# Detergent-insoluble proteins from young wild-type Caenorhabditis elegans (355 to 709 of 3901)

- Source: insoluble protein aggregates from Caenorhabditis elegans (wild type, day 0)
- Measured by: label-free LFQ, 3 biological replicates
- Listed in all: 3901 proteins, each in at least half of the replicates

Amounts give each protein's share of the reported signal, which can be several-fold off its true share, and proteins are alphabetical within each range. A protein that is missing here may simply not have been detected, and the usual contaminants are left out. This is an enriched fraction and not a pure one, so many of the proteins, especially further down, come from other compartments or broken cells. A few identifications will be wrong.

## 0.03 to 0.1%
- aagr-3 Glucosidase II subunit alpha
- abce-1 ABC transporter, class E
- abcf-1 ABC transporter domain-containing protein
- abcf-3 ABC transporter domain-containing protein
- acdh-10 Probable medium-chain specific acyl-CoA dehydrogenase 10, mitochondrial
- acdh-3 Short/branched chain specific acyl-CoA dehydrogenase, mitochondrial
- acs-13 Long-chain-fatty-acid--CoA ligase
- acs-4 long-chain-fatty-acid--CoA ligase
- acs-5 Long-chain-fatty-acid--CoA ligase
- adss-1 Adenylosuccinate synthetase
- agl-1 Glycogen debranching enzyme
- ahsa-1 Activator of Hsp90 ATPase AHSA1-like N-terminal domain-containing protein
- alh-12 Aldehyde dehydrogenase domain-containing protein
- alh-13 Probable delta-1-pyrroline-5-carboxylate synthase
- alh-3 10-formyltetrahydrofolate dehydrogenase
- alh-4 Aldehyde dehydrogenase
- ampd-1 AMP deaminase
- app-1 Xaa-Pro aminopeptidase app-1
- argk-1 arginine kinase
- art-1 Probable very-long-chain enoyl-CoA reductase art-1
- B0495.7 Putative endoplasmic reticulum metallopeptidase 1-A
- bcat-1 Branched-chain-amino-acid aminotransferase, cytosolic
- bckd-1A 2-oxoisovalerate dehydrogenase subunit alpha, mitochondrial
- bckd-1b 2-oxoisovalerate dehydrogenase subunit beta, mitochondrial
- C06A6.4 Aminoacylase-1
- C18B2.3 Uncharacterized protein
- C24H12.4 RNA helicase
- C32F10.8 alanine transaminase
- C46G7.2 Uncharacterized protein
- cars-1 Cysteine--tRNA ligase, cytoplasmic
- cdc-48.2 Transitional endoplasmic reticulum ATPase homolog 2
- CELE_F41E6.5 FMN hydroxy acid dehydrogenase domain-containing protein
- CELE_F44E7.4 Insulin-degrading enzyme
- CELE_F49E2.5 Nucleolar protein 16
- CELE_K07E3.4 formate--tetrahydrofolate ligase
- CELE_T09B4.8 Alanine--glyoxylate aminotransferase 2, mitochondrial
- CELE_T23E7.2 Fibronectin type-III domain-containing protein
- CELE_T28D6.6 Developmentally-regulated GTP-binding protein 1
- CELE_Y39B6A.1 Histidine-rich glycoprotein-like
- CELE_Y47G6A.15 DUF148 domain-containing protein
- CELE_Y47G6A.22 DeHydrogenases, Short chain
- CELE_Y55F3AM.13 FH2 domain-containing protein
- CELE_ZK1321.4 PDZ domain-containing protein
- cif-1 COP9/Signalosome and eIF3 complex-shared subunit 1
- clik-1 Calponin-like protein OV9M
- col-8 Cuticle collagen 8
- copb-1 Coatomer subunit beta
- cpl-1 Cathepsin L-like
- cpn-3 Calponin-homology (CH) domain-containing protein
- cpt-2 Calponin-homology (CH) domain-containing protein
- crt-1 Calreticulin
- cth-2 Putative cystathionine gamma-lyase 2
- ctl-1 Catalase-2
- cyc-1 Cytochrome c domain-containing protein
- cyn-3 Peptidyl-prolyl cis-trans isomerase 3
- cysl-2 Bifunctional L-3-cyanoalanine synthase/cysteine synthase
- d1054.10 DUF1525 domain-containing protein
- daf-22 Non-specific lipid-transfer protein-like 2
- deb-1 Vinculin
- dhgd-1 D-2-hydroxyglutarate dehydrogenase, mitochondrial
- dhs-25 (3R)-3-hydroxyacyl-CoA dehydrogenase
- dhs-6 Hydroxysteroid dehydrogenase-like protein 2
- dlst-1 Dihydrolipoyllysine-residue succinyltransferase component of 2-oxoglutarate dehydrogenase complex, mitochondrial
- dnpp-1 Aspartyl aminopeptidase
- eel-1 HECT-type E3 ubiquitin transferase
- egl-4 cGMP-dependent protein kinase egl-4
- eif-2alpha Eukaryotic translation initiation factor 2 subunit 1
- eif-2gamma protein-synthesizing GTPase
- eif-3.D Eukaryotic translation initiation factor 3 subunit D
- eif-3.I Eukaryotic translation initiation factor 3 subunit I
- enpl-1 Endoplasmin homolog
- erfa-1 Eukaryotic peptide chain release factor subunit 1
- erm-1 Moesin/ezrin/radixin homolog 1
- etfb-1 Electron transfer flavoprotein subunit beta
- F09E5.3 Putative deoxyribose-phosphate aldolase
- F58F12.1 ATP synthase subunit delta, mitochondrial
- fah-1 Fumarylacetoacetase
- fars-1 phenylalanine--tRNA ligase
- fars-3 Phenylalanine--tRNA ligase beta subunit
- fat-2 Delta(12) fatty acid desaturase fat-2
- fau-1 Ubiquitin-like domain-containing protein
- fbxl-3 Putative RNA-binding protein EEED8.10
- fln-2 Calponin-homology (CH) domain-containing protein
- gars-1 Glycine--tRNA ligase
- gas-1 Probable NADH dehydrogenase [ubiquinone] iron-sulfur protein 2, mitochondrial
- got-1.2 Aspartate aminotransferase, cytoplasmic
- gpb-1 Guanine nucleotide-binding protein subunit beta-1
- gpdh-3 Probable glycerol-3-phosphate dehydrogenase, mitochondrial
- grl-16 Ground-like domain-containing protein
- gsr-1 Glutathione reductase, mitochondrial
- gst-1 Glutathione S-transferase P
- gsy-1 Glycogen [starch] synthase
- gyg-1 Glycogenin-1
- hecd-1 E3 ubiquitin-protein ligase hecd-1
- hel-1 Spliceosome RNA helicase DDX39B homolog
- hpo-19 NADH-cytochrome b5 reductase
- hpo-29 N-alpha-acetyltransferase 16, NatA auxiliary subunit
- hrg-11.2 C-type LECtin
- hrg-11.3 C-type LECtin
- hrpr-1 RRM domain-containing protein
- hsp-75 Histidine kinase/HSP90-like ATPase domain-containing protein
- icd-2 Nascent polypeptide-associated complex subunit alpha
- idhb-1 Probable isocitrate dehydrogenase [NAD] subunit beta, mitochondrial
- ifo-1 Intermediate Filament Organize
- ima-2 Importin subunit alpha-2
- irg-7 Protein irg-7
- isp-1 Cytochrome b-c1 complex subunit Rieske, mitochondrial
- ivd-1 Isovaleryl-CoA dehydrogenase, mitochondrial
- kin-19 Casein kinase I isoform alpha
- lap-1 Leucine aminopeptidase 1
- lec-3 32 kDa beta-galactoside-binding lectin lec-3
- lec-4 Galectin
- lec-5 Galectin
- let-711 CCR4-NOT transcription complex subunit let-711
- mccc-2 Probable methylcrotonoyl-CoA carboxylase beta chain, mitochondrial
- mcm-5 DNA replication licensing factor mcm-5
- men-1 Malic enzyme
- misc-1 Mitochondrial 2-oxoglutarate/malate carrier protein
- mmcm-1 Probable methylmalonyl-CoA mutase, mitochondrial
- mpc-1 Probable mitochondrial pyruvate carrier 1
- mtch-1 Mitochondrial carrier
- nars-1 Asparagine--tRNA ligase, cytoplasmic
- ndub-10 NADH dehydrogenase [ubiquinone] 1 beta subcomplex subunit 10
- ndub-6 NADH dehydrogenase [ubiquinone] 1 beta subcomplex subunit 6
- nduf-11 Complex I-B14.7
- nduf-9 NADH dehydrogenase [ubiquinone] 1 alpha subcomplex subunit 9, mitochondrial
- nduv-2 Probable NADH dehydrogenase [ubiquinone] flavoprotein 2, mitochondrial
- ngp-1 Nucleolar GTP-binding protein 2
- nkb-1 Sodium/potassium-transporting ATPase subunit beta-1
- nmt-1 Probable glycylpeptide N-tetradecanoyltransferase
- nmy-2 Myosin-11
- nog-1 Nucleolar GTP-binding protein 1
- npp-12 BIG2 domain-containing protein
- npp-8 Nucleoporin_N domain-containing protein
- npp-9 Nuclear Pore complex Protein
- nra-4 Nicotinic receptor-associated protein 4
- nst-1 Guanine nucleotide-binding protein-like 3 homolog
- nsun-1 26S rRNA (cytosine-C(5))-methyltransferase nsun-1
- ntfc-1 Cytosolic purine 5'-nucleotidase
- ogdh-2 Probable 2-oxoadipate dehydrogenase complex component E1 homolog
- pah-1 Phenylalanine-4-hydroxylase
- pas-1 Proteasome subunit alpha type-6
- pas-3 Proteasome subunit alpha type-4
- pas-7 Proteasome subunit alpha type-3
- pat-12 Protein pat-12
- pbs-6 Proteasome subunit beta type-1
- pdhb-1 Pyruvate dehydrogenase E1 component subunit beta, mitochondrial
- pdi-6 Protein disulfide-isomerase A6 homolog
- pgl-1 Guanyl-specific ribonuclease pgl-1
- pmt-1 Phosphoethanolamine N-methyltransferase 1
- pod-1 Coronin-7
- prmt-1 Protein arginine N-methyltransferase 1
- prp-8 Pre-mRNA-splicing factor 8 homolog
- pyp-1 Inorganic pyrophosphatase 1
- R53.4 Putative ATP synthase subunit f, mitochondrial
- rab-1 RAB family
- ran-1 GTP-binding nuclear protein ran-1
- ril-1 RNAi-Induced Longevity
- rop-1 RNA-binding protein RO60
- rpl-30 Large ribosomal subunit protein eL30
- rplp-2.2 Large ribosomal subunit protein P2
- rpn-5 PCI domain-containing protein
- rpn-6.1 Probable 26S proteasome regulatory subunit rpn-6.1
- rpn-7 26S proteasome non-ATPase regulatory subunit 6
- rpn-8 26S proteasome non-ATPase regulatory subunit 7
- rpn-9 26S proteasome non-ATPase regulatory subunit 13
- rpt-2 Probable 26S proteasome regulatory subunit 4
- rpt-3 Probable 26S proteasome regulatory subunit 6B
- rpt-4 Probable 26S proteasome regulatory subunit 10B
- rpt-5 26S protease regulatory subunit 6A
- rpt-6 26S proteasome regulatory subunit 8
- rsp-3 Probable splicing factor, arginine/serine-rich 3
- sars-1 Probable serine--tRNA ligase, cytoplasmic
- sdhb-1 Succinate dehydrogenase [ubiquinone] iron-sulfur subunit, mitochondrial
- sec-24.1 Protein transport protein Sec24C
- snrp-200 U5 small nuclear ribonucleoprotein 200 kDa helicase
- sod-2 Superoxide dismutase [Mn] 1, mitochondrial
- spc-1 Spectrin alpha chain
- spg-7 AFG3-like protein spg-7
- srpa-68 Signal recognition particle subunit SRP68
- sucl-2 Succinate--CoA ligase [ADP/GDP-forming] subunit alpha, mitochondrial
- T22D1.3 Inosine-5'-monophosphate dehydrogenase
- tbb-1 Tubulin beta chain
- top-2 DNA topoisomerase 2 top-2
- trap-2 Translocon-associated protein subunit beta
- txdc-12.2 Thioredoxin domain-containing protein
- ule-5 Uterine Lumin Expressed/locailized
- unc-70 Spectrin beta chain
- unc-89 Muscle M-line assembly protein unc-89
- vha-5 V-type proton ATPase 116 kDa subunit a 2
- vha-8 V-type proton ATPase subunit E
- ZC434.8 Probable arginine kinase ZC434.8

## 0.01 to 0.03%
- acdh-7 Medium-chain specific acyl-CoA dehydrogenase, mitochondrial
- acdh-9 Isobutyryl-CoA dehydrogenase, mitochondrial
- acl-2 Putative 1-acyl-sn-glycerol-3-phosphate acyltransferase acl-2
- acly-2 ATP-citrate synthase
- adh-5 Alcohol dehydrogenase class-3
- ads-1 Alkyldihydroxyacetonephosphate synthase
- ajm-1 Apical junction molecule ajm-1
- apb-1 AP complex subunit beta
- apg-1 AP-1 complex subunit gamma
- apy-1 Apyrase apy-1
- ard-1 3-hydroxyacyl-CoA dehydrogenase type-2
- arf-5 ADP-ribosylation factor
- arp-1 Actin
- arx-2 Actin-related protein 2
- asg-2 Probable ATP synthase subunit g 2, mitochondrial
- asns-2 Asparagine synthetase [glutamine-hydrolyzing]
- asp-6 Aspartic protease 6
- atad-3 ATPase family AAA domain-containing protein 3
- B0272.3 Probable 3-hydroxyacyl-CoA dehydrogenase B0272.3
- B0395.3 Choline/carnitine acyltransferase domain-containing protein
- B0511.6 ATP-dependent RNA helicase
- C05D11.1 Uncharacterized protein C05D11.1
- C14C10.5 Proteasome activator complex subunit 4
- C39D10.7 Chitin-binding type-2 domain-containing protein
- cec-5 Chromo domain-containing protein
- CELE_E02D9.1 K Homology domain-containing protein
- CELE_F21C10.7 Ig-like domain-containing protein
- CELE_F32A11.1 Mitochondrial import inner membrane translocase subunit Tim21
- CELE_F44E5.1 ATP synthase subunit e, mitochondrial
- CELE_F45D11.15 B30.2/SPRY domain-containing protein
- CELE_F46H5.7 AMPK1_CBM domain-containing protein
- CELE_F53F1.2 NADP-dependent oxidoreductase domain-containing protein
- CELE_K12C11.1 Xaa-Pro dipeptidase
- CELE_ZK1058.9 Uncharacterized protein
- CELE_ZK1320.9 Acetyl-CoA hydrolase
- CELE_ZK180.6 Prion-like-(Q/N-rich)-domain-bearing protein
- cest-25 Carboxylesterase type B domain-containing protein
- cey-2 CSD domain-containing protein
- cey-4 CSD domain-containing protein
- col-179 Nematode cuticle collagen N-terminal domain-containing protein
- col-184 Nematode cuticle collagen N-terminal domain-containing protein
- copd-1 Probable coatomer subunit delta
- cox-4 Cytochrome c oxidase subunit 4
- cra-1 N-terminal acetyltransferase B complex subunit NAA25 homolog
- ctc-2 Cytochrome c oxidase subunit 2
- cyn-5 Peptidyl-prolyl cis-trans isomerase 5
- czw-1 Centromere/kinetochore protein zw10 homolog
- dif-1 Protein dif-1
- dlg-1 Disks large homolog 1
- dpf-5 acylaminoacyl-peptidase
- dpt-1 Dipeptidyl peptidase 3
- dpy-11 Thioredoxin-related transmembrane protein 1
- dyn-1 Dynamin
- eftu-2 Tr-type G domain-containing protein
- eif-3.E Eukaryotic translation initiation factor 3 subunit E
- eif-3.F Eukaryotic translation initiation factor 3 subunit F
- eif-4a3 RNA helicase
- elo-6 Long chain fatty acid elongase 6
- erfa-3 Tr-type G domain-containing protein
- F53E2.2 Actin-depolymerizing factor 1, isoforms a/b
- fard-1 Fatty acyl-CoA reductase
- fkb-6 peptidylprolyl isomerase
- ftt-2 14-3-3-like protein 2
- gfat-1 glutamine--fructose-6-phosphate transaminase (isomerizing)
- glrx-3 Glutaredoxin 3
- gmpr-1 GMP reductase
- gmps-1 Probable GMP synthase [glutamine-hydrolyzing]
- grd-14 GRounDhog (Hedgehog-like family)
- gsnl-1 Gelsolin-like protein 1
- gsp-2 Serine/threonine-protein phosphatase PP1-beta
- gst-10 Glutathione S-transferase P 10
- gyg-2 glycogenin glucosyltransferase
- hacl-1 2-hydroxyacyl-CoA lyase
- hars-1 Histidine--tRNA ligase
- his-2 Histone H3
- his-24 Histone 24
- hprt-1 Hypoxanthine phosphoribosyltransferase
- hsp-4 Endoplasmic reticulum chaperone BiP homolog
- hsp-43 SHSP domain-containing protein
- icd-1 Transcription factor BTF3 homolog
- ifa-4 Intermediate filament protein ifa-4
- ifd-1 Intermediate filament protein ifd-1
- ile-1 ERGIC-53-like protein
- ima-3 Importin subunit alpha-3
- K02F3.2 Probable calcium-binding mitochondrial carrier K02F3.2
- lam-1 Laminin subunit beta-1
- lam-2 Laminin-like protein lam-2
- lbp-6 Fatty acid-binding protein homolog 6
- lbp-9 Fatty acid-binding protein homolog 9
- ldp-1 Lipid droplet localized protein
- let-2 Collagen alpha-2(IV) chain
- let-716 rRNA biogenesis protein RRP5
- let-767 Very-long-chain 3-oxooacyl-coA reductase let-767
- let-92 Serine/threonine-protein phosphatase 2A catalytic subunit
- lev-11 Tropomyosin isoforms a/b/d/f
- lin-53 Probable histone-binding protein lin-53
- lpd-7 Pescadillo homolog
- maoc-1 MaoC-like domain-containing protein
- map-2 Methionine aminopeptidase 2
- math-33 Ubiquitin carboxyl-terminal hydrolase
- mcm-3 DNA helicase
- mcm-7 DNA helicase
- mlc-3 Myosin, essential light chain
- ndua-13 NADH dehydrogenase [ubiquinone] 1 alpha subcomplex subunit 13
- ndua-2 NADH dehydrogenase [ubiquinone] 1 alpha subcomplex subunit 2
- ndub-11 NADH dehydrogenase [ubiquinone] 1 beta subcomplex subunit 11, mitochondrial
- ndub-8 NADH dehydrogenase [ubiquinone] 1 beta subcomplex subunit 8, mitochondrial
- nduf-7 Probable NADH dehydrogenase [ubiquinone] iron-sulfur protein 7, mitochondrial
- nep-17 Peptidase_M13_N domain-containing protein
- nifk-1 RRM domain-containing protein
- nkb-3 Probable sodium/potassium-transporting ATPase subunit beta-3
- nsf-1 Vesicle-fusing ATPase
- nucl-1 Nucleolin homolog 1
- nuo-1 NADH dehydrogenase [ubiquinone] flavoprotein 1, mitochondrial
- nuo-2 NADH dehydrogenase [ubiquinone] iron-sulfur protein 3, mitochondrial
- nuo-6 NADH dehydrogenase [ubiquinone] 1 beta subcomplex subunit 4
- ostb-1 Dolichyl-diphosphooligosaccharide--protein glycosyltransferase 48 kDa subunit
- pas-2 Proteasome subunit alpha type-2
- pat-4 Integrin-linked protein kinase homolog pat-4
- pbs-1 Proteasome subunit beta type
- pbs-2 Proteasome subunit beta type
- pbs-3 Proteasome subunit beta type-3
- pbs-5 Proteasome subunit pbs-5
- pbs-7 Proteasome subunit beta
- pgam-5 Serine/threonine-protein phosphatase Pgam5, mitochondrial
- pgm-3 Phosphoacetylglucosamine mutase
- ppw-1 Piwi-like protein
- prp-19 Pre-mRNA-processing factor 19
- pud-3 5C820
- pycr-1 Pyrroline-5-carboxylate reductase
- Q5CCJ2 Putative rRNA methyltransferase
- R151.8A R151.8A protein
- rab-11.1 Ras-related protein rab-11.1
- rde-12 DEAD-box ATP-dependent RNA helicase rde-12
- ret-1 Reticulon-like protein
- rips-1 Methyltransferase domain-containing protein
- rod-1 Kinetochore-associated protein rod-1
- rpl-37A Large ribosomal subunit protein eL43
- rps-25 Small ribosomal subunit protein eS25
- rps-27A Ubiquitin-like protein 1-ribosomal protein eS31 fusion protein
- sams-3 Probable S-adenosylmethionine synthase 3
- sar-1 Small COPII coat GTPase SAR1
- slc-25a10 Mitochondrial dicarboxylate carrier
- sma-1 Spectrin beta chain
- snu-13 Small nuclear ribonucleoprotein associated homolog 13
- spl-1 Sphingosine-1-phosphate lyase
- sqd-1 RRM domain-containing protein
- stha-3 Conserved secreted protein
- sucg-1 Succinate--CoA ligase [GDP-forming] subunit beta, mitochondrial
- tag-18 Uncharacterized protein
- tba-1 Tubulin alpha chain
- tba-4 Tubulin alpha chain
- tmem-131 Transmembrane protein 131 homolog
- ucr-2.3 Peptidase M16 N-terminal domain-containing protein
- uggt-1 UDP-Glucose Glycoprotein glucosylTransferase
- unc-112 Protein unc-112
- unc-116 Kinesin heavy chain
- unc-78 Actin-interacting protein 1
- vha-14 V-type proton ATPase subunit D
- vwa-8 VWFA domain-containing protein
- xpo-1 Importin N-terminal domain-containing protein
- Y48A6B.3 Putative H/ACA ribonucleoprotein complex subunit 2-like protein
- yrs-2 Tyrosine--tRNA ligase